**Biochanin A**

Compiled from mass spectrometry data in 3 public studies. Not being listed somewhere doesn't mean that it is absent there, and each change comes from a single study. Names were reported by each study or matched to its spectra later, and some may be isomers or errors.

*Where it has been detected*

* cecal contents (Mus musculus); 2 studies
* cecal contents (Mus musculus with Clostridioides difficile); 1 study
* cecum (Mus musculus with Escherichia coli); 1 study
* cecum (Mus musculus); 1 study
* stomach contents (Mus musculus); 1 study
* proximal small intestine contents (Mus musculus); 1 study
* mid small intestine contents (Mus musculus); 1 study
* colon contents (Mus musculus); 1 study

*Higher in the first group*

* amoxicillin vs vehicle [luminal contents of the cecum of C57BL/6 mice]: 7x (n=6)
* amoxicillin vs vehicle [luminal contents of the distal small intestine of C57BL/6 mice]: 3.5x (n=6)